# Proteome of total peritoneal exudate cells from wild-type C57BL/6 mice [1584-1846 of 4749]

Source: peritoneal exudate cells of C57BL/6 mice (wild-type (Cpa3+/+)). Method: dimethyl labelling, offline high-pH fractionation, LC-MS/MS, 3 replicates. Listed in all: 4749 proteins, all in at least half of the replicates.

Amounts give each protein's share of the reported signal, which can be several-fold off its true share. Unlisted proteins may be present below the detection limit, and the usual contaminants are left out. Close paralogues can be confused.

Rank	Gene	Name	Share (ppm)	Found in
1584	Vti1b	Vesicle transport through interaction with t-SNAREs homolog 1B	54	3/3
1585	Dnajc2	DnaJ homolog subfamily C member 2	54	3/3
1586	Eif4g2	Eukaryotic translation initiation factor 4 gamma 2	54	3/3
1587	Atp8a1	Phospholipid-transporting ATPase IA	54	3/3
1588	Ilk	Scaffold protein ILK	54	3/3
1589	As3mt	Arsenite methyltransferase	54	3/3
1590	Poldip3	Polymerase delta-interacting protein 3	54	3/3
1591	Cbx1	Chromobox protein homolog 1	54	3/3
1592	Basp1	Brain acid soluble protein 1	54	3/3
1593	Gfpt1	Glutamine--fructose-6-phosphate aminotransferase [isomerizing] 1	53	3/3
1594	Ist1	IST1 homolog	53	3/3
1595	Ckm	Creatine kinase M-type	53	2/3
1596	Asl	Argininosuccinate lyase	53	3/3
1597	Timm50	Mitochondrial import inner membrane translocase subunit TIM50	53	3/3
1598	Taf15	TAF15 RNA polymerase II, TATA box binding protein (TBP)-associated factor	53	3/3
1599	Ociad1	OCIA domain-containing protein 1	53	3/3
1600	Vac14	Protein VAC14 homolog	53	3/3
1601	Uqcrfs1	Cytochrome b-c1 complex subunit Rieske, mitochondrial	53	3/3
1602	Ikbkb	Inhibitor of nuclear factor kappa-B kinase subunit beta	53	3/3
1603	Cds2	Phosphatidate cytidylyltransferase 2	53	3/3
1604	Atp1a3	Sodium/potassium-transporting ATPase subunit alpha-3	53	3/3
1605	Cc2d1b	Coiled-coil and C2 domain-containing protein 1B	53	3/3
1606	Ndufa6	NADH dehydrogenase [ubiquinone] 1 alpha subcomplex subunit 6	53	3/3
1607	Gps1	COP9 signalosome complex subunit 1	53	3/3
1608	Mat2b	Methionine adenosyltransferase 2 subunit beta	53	3/3
1609	Tfg	TFG protein	53	3/3
1610	Mcrip1	Mapk-regulated corepressor-interacting protein 1	53	3/3
1611	Atp6v0a1	V-type proton ATPase 116 kDa subunit a 1	53	3/3
1612	Ncbp1	Nuclear cap-binding protein subunit 1	52	3/3
1613	Brd4	Bromodomain-containing protein 4	52	3/3
1614	Cstf3	Cleavage stimulation factor subunit 3	52	3/3
1615	Cacybp	Calcyclin-binding protein	52	3/3
1616	Pfdn1	Prefoldin subunit 1	52	3/3
1617	Papola	Poly(A) polymerase alpha	52	3/3
1618	Kpna4	Importin subunit alpha-3	52	2/3
1619	Tbcb	Tubulin-folding cofactor B	52	3/3
1620	Prkag1	5'-AMP-activated protein kinase subunit gamma-1	52	3/3
1621	Ptpn11	Tyrosine-protein phosphatase non-receptor type 11	52	3/3
1622	Acot13	Acyl-coenzyme A thioesterase 13	52	3/3
1623	Adgre5	Adhesion G protein-coupled receptor E5	52	3/3
1624	Zc3h11a	Zinc finger CCCH domain-containing protein 11A	52	3/3
1625	Atg7	Ubiquitin-like modifier-activating enzyme ATG7	51	3/3
1626	Hmox1	Heme oxygenase 1	51	3/3
1627	Bzw2	eIF5-mimic protein 1	51	3/3
1628	Cnpy3	Protein canopy homolog 3	51	3/3
1629	Gmfb	Glia maturation factor beta	51	3/3
1630	Tm9sf2	Transmembrane 9 superfamily member 2	51	3/3
1631	Rab8b	Ras-related protein Rab-8B	51	3/3
1632	Hpx	Hemopexin	51	3/3
1633	Ssr4	Translocon-associated protein subunit delta	51	3/3
1634	Ndufa9	NADH dehydrogenase [ubiquinone] 1 alpha subcomplex subunit 9, mitochondrial	51	3/3
1635	Ndufa2	NADH dehydrogenase [ubiquinone] 1 alpha subcomplex subunit 2	51	3/3
1636	Dnajc7	DnaJ homolog subfamily C member 7	51	3/3
1637	Ptgr2	Prostaglandin reductase 2	51	3/3
1638	Ddx18	ATP-dependent RNA helicase DDX18	51	3/3
1639	Tut7	Terminal uridylyltransferase 7	51	3/3
1640	Cald1	Caldesmon 1	50	3/3
1641	Ppa2	Inorganic pyrophosphatase 2, mitochondrial	50	3/3
1642	Mia2	Melanoma inhibitory activity protein 2	50	3/3
1643	Atp6v1d	V-type proton ATPase subunit D	50	3/3
1644	Ptpn12	Tyrosine-protein phosphatase non-receptor type 12	50	3/3
1645	Cr1l	Complement component receptor 1-like protein	50	3/3
1646	Trex1	Three-prime repair exonuclease 1	50	3/3
1647	Arpp19	cAMP-regulated phosphoprotein 19	50	3/3
1648	Ada	Adenosine deaminase	50	3/3
1649	Emd	Emerin	50	3/3
1650	Casp3	Caspase-3	50	3/3
1651	Cyfip2	Cytoplasmic FMR1-interacting protein 2	50	3/3
1652	Chchd2	Coiled-coil-helix-coiled-coil-helix domain-containing protein 2	50	3/3
1653	Pdlim2	PDZ and LIM domain protein 2	49	3/3
1654	Tm9sf3	Transmembrane 9 superfamily member 3	49	3/3
1655	Selp	P-selectin	49	3/3
1656	Irgm1	Immunity-related GTPase family M protein 1	49	3/3
1657	Ckap5	Cytoskeleton-associated protein 5	49	3/3
1658	Snrpc	U1 small nuclear ribonucleoprotein C	49	3/3
1659	Ddx39a	ATP-dependent RNA helicase DDX39A	49	3/3
1660	Cope	Coatomer subunit epsilon	49	3/3
1661	Dffa	DNA fragmentation factor subunit alpha	49	3/3
1662	Ccdc47	PAT complex subunit CCDC47	49	3/3
1663	Myo5a	Unconventional myosin-Va	49	3/3
1664	Plod3	Multifunctional procollagen lysine hydroxylase and glycosyltransferase LH3	49	3/3
1665	Cgnl1	Cingulin-like protein 1	49	3/3
1666	Scly	Selenocysteine lyase	49	3/3
1667	Cops3	COP9 signalosome complex subunit 3	49	3/3
1668	Timm13	Mitochondrial import inner membrane translocase subunit Tim13	49	3/3
1669	Sgta	Small glutamine-rich tetratricopeptide repeat-containing protein alpha	49	3/3
1670	Snrpg	Small nuclear ribonucleoprotein G	49	3/3
1671	Dok3	Docking protein 3	49	3/3
1672	Wdr44	WD repeat-containing protein 44	49	3/3
1673	Exosc6	Exosome complex component MTR3	48	3/3
1674	Ncoa5	Nuclear receptor coactivator 5	48	3/3
1675	Cyp20a1	Cytochrome P450 20A1	48	3/3
1676	Ufm1	Ubiquitin-fold modifier 1	48	3/3
1677	Crat	Carnitine O-acetyltransferase	48	3/3
1678	Por	NADPH--cytochrome P450 reductase	48	3/3
1679	Cyp4f3	Cytochrome P450 4F3	48	3/3
1680	Nup214	Nuclear pore complex protein Nup214	48	3/3
1681	Tmed3	Transmembrane emp24 domain-containing protein 3	48	3/3
1682	Ddx42	ATP-dependent RNA helicase DDX42	48	3/3
1683	Acp1	Low molecular weight phosphotyrosine protein phosphatase	48	3/3
1684	Ikbkg	NF-kappa-B essential modulator	48	3/3
1685	Smchd1	Structural maintenance of chromosomes flexible hinge domain-containing protein 1	48	3/3
1686	Raver1	Ribonucleoprotein PTB-binding 1	48	3/3
1687	Golgb1	Golgin B1	48	3/3
1688	Larp1	La-related protein 1	47	3/3
1689	Rpl29	Large ribosomal subunit protein eL29	47	3/3
1690	Cyb5b	Cytochrome b5 type B	47	3/3
1691	Arhgap15	Rho GTPase-activating protein 15	47	3/3
1692	Spag7	Sperm-associated antigen 7	47	3/3
1693	Ccnh	Cyclin-H	47	3/3
1694	Gatad2b	Transcriptional repressor p66-beta	47	3/3
1695	Ctcf	Transcriptional repressor CTCF	47	3/3
1696	Nt5e	5'-nucleotidase	47	3/3
1697	Gak	Cyclin-G-associated kinase	47	3/3
1698	H2-DMb1	Class II histocompatibility antigen, M beta 1 chain	47	3/3
1699	Srsf5	Serine/arginine-rich splicing factor 5	47	3/3
1700	Tbc1d9b	TBC1 domain family member 9B	47	3/3
1701	Ldhb	L-lactate dehydrogenase B chain	47	3/3
1702	Rsl1d1	Ribosomal L1 domain-containing protein 1	46	3/3
1703	Nup85	Nuclear pore complex protein Nup85	46	3/3
1704	Gnas	Guanine nucleotide-binding protein G(s) subunit alpha isoforms short	46	3/3
1705	Lpcat2	Lysophosphatidylcholine acyltransferase 2	46	3/3
1706	Irag2	Inositol 1,4,5-triphosphate receptor associated 2	46	3/3
1707	Stt3b	Dolichyl-diphosphooligosaccharide--protein glycosyltransferase subunit STT3B	46	3/3
1708	Ranbp3	Ran-binding protein 3	46	3/3
1709	Sec23ip	SEC23-interacting protein	46	3/3
1710	Pkn1	Serine/threonine-protein kinase N1	46	3/3
1711	Acad8	Isobutyryl-CoA dehydrogenase, mitochondrial	46	3/3
1712	Arpc5l	Actin-related protein 2/3 complex subunit 5-like protein	46	3/3
1713	Scaf11	SR-related CTD-associated factor 11	46	3/3
1714	Abi1	Abl interactor 1	46	3/3
1715	Csf1r	Macrophage colony-stimulating factor 1 receptor	46	3/3
1716	Nup98	Nuclear pore complex protein Nup98-Nup96	46	3/3
1717	Sec62	Translocation protein SEC62	46	3/3
1718	Itsn2	Intersectin-2	46	3/3
1719	Impdh1	Inosine-5'-monophosphate dehydrogenase 1	45	3/3
1720	Ilf2	Interleukin enhancer-binding factor 2	45	3/3
1721	Frg1	Protein FRG1	45	3/3
1722	Zc3hav1	Zinc finger CCCH-type antiviral protein 1	45	3/3
1723	Dync1li2	Cytoplasmic dynein 1 light intermediate chain 2	45	3/3
1724	Nploc4	Nuclear protein localization protein 4 homolog	45	3/3
1725	Srsf9	Serine/arginine-rich splicing factor 9	45	3/3
1726	Cobll1	Cordon-bleu protein-like 1	45	2/3
1727	Nr3c1	Glucocorticoid receptor	45	3/3
1728	Samm50	Sorting and assembly machinery component 50 homolog	45	2/3
1729	Epn1	Epsin-1	45	3/3
1730	Pacs1	Phosphofurin acidic cluster sorting protein 1	45	3/3
1731	Smarcd2	SWI/SNF-related matrix-associated actin-dependent regulator of chromatin subfamily D member 2	45	3/3
1732	Stap1	Signal-transducing adaptor protein 1	45	3/3
1733	Colgalt1	Procollagen galactosyltransferase 1	45	3/3
1734	Cd48	CD48 antigen	44	3/3
1735	Gtpbp4	GTP-binding protein 4	44	3/3
1736	Pin4	Peptidyl-prolyl cis-trans isomerase NIMA-interacting 4	44	3/3
1737	Sec23b	Protein transport protein Sec23B	44	3/3
1738	Mcts1	Malignant T-cell-amplified sequence 1	44	3/3
1739	Ablim1	Actin-binding LIM protein 1	44	3/3
1740	Magt1	Dolichyl-diphosphooligosaccharide--protein glycosyltransferase subunit MAGT1	44	3/3
1741	Pycr2	Pyrroline-5-carboxylate reductase 2	44	3/3
1742	Isoc1	Isochorismatase domain-containing protein 1	44	3/3
1743	Selenof	Selenoprotein F	44	3/3
1744	Washc1	WASH complex subunit 1	44	3/3
1745	Brcc3	Lys-63-specific deubiquitinase BRCC36	44	3/3
1746	Themis2	Protein THEMIS2	44	3/3
1747	Gtf2f2	General transcription factor IIF subunit 2	44	3/3
1748	Pcyox1	Prenylcysteine oxidase 1	44	3/3
1749	Aldh6a1	Methylmalonate-semialdehyde/malonate-semialdehyde dehydrogenase [acylating], mitochondrial	44	3/3
1750	Stmn1	Stathmin	44	3/3
1751	Nagk	N-acetyl-D-glucosamine kinase	44	3/3
1752	Hspa4l	Heat shock 70 kDa protein 4L	43	3/3
1753	Nomo1	BOS complex subunit NOMO1	43	3/3
1754	H6pd	GDH/6PGL endoplasmic bifunctional protein	43	3/3
1755	Ube2k	Ubiquitin-conjugating enzyme E2 K	43	3/3
1756	Fech	Ferrochelatase, mitochondrial	43	3/3
1757	Ppat	Amidophosphoribosyltransferase	43	3/3
1758	Thy1	Thy-1 membrane glycoprotein	43	3/3
1759	Drg1	Developmentally-regulated GTP-binding protein 1	43	3/3
1760	Abi3	ABI gene family member 3	43	3/3
1761	Ndufs3	NADH dehydrogenase [ubiquinone] iron-sulfur protein 3, mitochondrial	43	3/3
1762	Acp6	Lysophosphatidic acid phosphatase type 6	43	3/3
1763	Acy1	Aminoacylase-1	43	3/3
1764	Lgmn	Legumain	43	2/3
1765	Ggct	Gamma-glutamylcyclotransferase	43	3/3
1766	Sh3gl1	Endophilin-A2	43	3/3
1767	Nceh1	Neutral cholesterol ester hydrolase 1	43	3/3
1768	Sar1a	Small COPII coat GTPase SAR1A	43	3/3
1769	Ppp2r5a	Serine/threonine-protein phosphatase 2A 56 kDa regulatory subunit alpha isoform	43	3/3
1770	Rab11fip1	Rab11 family-interacting protein 1	43	3/3
1771	Prcp	Lysosomal Pro-X carboxypeptidase	43	3/3
1772	Dok2	Docking protein 2	43	3/3
1773	Gimap9	GTPase IMAP family member 9	43	3/3
1774	Arfip1	Arfaptin-1	42	3/3
1775	Nub1	NEDD8 ultimate buster 1	42	3/3
1776	Sumo1	Small ubiquitin-related modifier 1	42	3/3
1777	Nmt1	Glycylpeptide N-tetradecanoyltransferase 1	42	3/3
1778	Znf512	Zinc finger protein 512	42	3/3
1779	Rad50	DNA repair protein RAD50	42	3/3
1780	Kit	Mast/stem cell growth factor receptor Kit	42	3/3
1781	Rab31	Ras-related protein Rab-31	42	3/3
1782	Trip12	E3 ubiquitin-protein ligase TRIP12	42	3/3
1783	Ppp1cc	Serine/threonine-protein phosphatase PP1-gamma catalytic subunit	42	3/3
1784	Napg	Gamma-soluble NSF attachment protein	42	3/3
1785	Rnps1	RNA-binding protein with serine-rich domain 1	42	3/3
1786	Commd3	COMM domain-containing protein 3	42	3/3
1787	Gmpr2	GMP reductase 2	42	3/3
1788	Tmem30a	Cell cycle control protein 50A	42	3/3
1789	Srsf6	Serine/arginine-rich splicing factor 6	42	3/3
1790	Snrnp40	U5 small nuclear ribonucleoprotein 40 kDa protein	42	3/3
1791	Aprt	Adenine phosphoribosyltransferase	42	3/3
1792	QNG1	Queuosine 5'-phosphate N-glycosylase/hydrolase	42	3/3
1793	Mob1a/Mob1b	MOB kinase activator 1A	42	3/3
1794	Pcnp	PEST proteolytic signal-containing nuclear protein	42	3/3
1795	Gmip	GEM-interacting protein	42	3/3
1796	Zbp1	Z-DNA-binding protein 1	42	3/3
1797	Vps35l	VPS35 endosomal protein-sorting factor-like	42	3/3
1798	Pi4ka	Phosphatidylinositol 4-kinase alpha	42	3/3
1799	Cavin1	Caveolae-associated protein 1	41	3/3
1800	Washc5	WASH complex subunit 5	41	3/3
1801	Ppp6c	Serine/threonine-protein phosphatase 6 catalytic subunit	41	3/3
1802	Srgap2	SLIT-ROBO Rho GTPase-activating protein 2	41	3/3
1803	Ufc1	Ubiquitin-fold modifier-conjugating enzyme 1	41	3/3
1804	Vps25	Vacuolar protein-sorting-associated protein 25	41	3/3
1805	Rcn2	Reticulocalbin-2	41	3/3
1806	S100a11	Protein S100-A11	41	3/3
1807	Nup155	Nuclear pore complex protein Nup155	41	3/3
1808	Arhgef2	Rho guanine nucleotide exchange factor 2	41	3/3
1809	Ddx19a	ATP-dependent RNA helicase DDX19A	41	3/3
1810	Ndufb11	NADH dehydrogenase [ubiquinone] 1 beta subcomplex subunit 11, mitochondrial	41	3/3
1811	Fgd2	FYVE, RhoGEF and PH domain-containing protein 2	41	3/3
1812	Gimap8	GTPase IMAP family member 8	41	3/3
1813	Armc10	Armadillo repeat-containing protein 10	41	3/3
1814	Aldh16a1	Aldehyde dehydrogenase family 16 member A1	41	3/3
1815	Fxr1	RNA-binding protein FXR1	41	3/3
1816	Ebna1bp2	Probable rRNA-processing protein EBP2	41	3/3
1817	Ago2	Protein argonaute-2	40	3/3
1818	Gtf2f1	General transcription factor IIF subunit 1	40	3/3
1819	Lrch4	Leucine-rich repeat and calponin homology domain-containing protein 4	40	3/3
1820	Ppp1cb	Serine/threonine-protein phosphatase PP1-beta catalytic subunit	40	3/3
1821	Snf8	Vacuolar-sorting protein SNF8	40	3/3
1822	Epx	Eosinophil peroxidase	40	3/3
1823	Jpt2	Jupiter microtubule associated homolog 2	40	3/3
1824	Utp14a	U3 small nucleolar RNA-associated protein 14 homolog A	40	3/3
1825	Acbd3	Golgi resident protein GCP60	40	3/3
1826	Lactb	Serine beta-lactamase-like protein LACTB, mitochondrial	40	3/3
1827	Gnaq	Guanine nucleotide-binding protein G(q) subunit alpha	40	3/3
1828	Exosc10	Exosome complex component 10	40	3/3
1829	Slc25a1	Tricarboxylate transport protein, mitochondrial	40	3/3
1830	Prss34	Mast cell protease-11	40	3/3
1831	Bod1l	Biorientation of chromosomes in cell division protein 1-like 1	40	3/3
1832	Mtatp8	ATP synthase F(0) complex subunit 8	40	3/3
1833	Ppm1a	Protein phosphatase 1A	40	3/3
1834	Gimap1	GTPase IMAP family member 1	40	3/3
1835	Golga2	Golgin subfamily A member 2	40	3/3
1836	Pitpnb	Phosphatidylinositol transfer protein beta isoform	40	3/3
1837	Sptb	Spectrin beta chain, erythrocytic	40	3/3
1838	Ahctf1	Protein ELYS	40	3/3
1839	Fundc2	FUN14 domain-containing protein 2	40	3/3
1840	Cbl	E3 ubiquitin-protein ligase CBL	40	3/3
1841	Tha1	L-threonine aldolase	40	3/3
1842	Tomm40	Mitochondrial import receptor subunit TOM40 homolog	40	3/3
1843	Igtp	Immunity-related GTPase family M protein 3	40	3/3
1844	Scfd1	Sec1 family domain-containing protein 1	39	3/3
1845	Psmd9	26S proteasome non-ATPase regulatory subunit 9	39	3/3
1846	Fcn1	Ficolin-1	39	3/3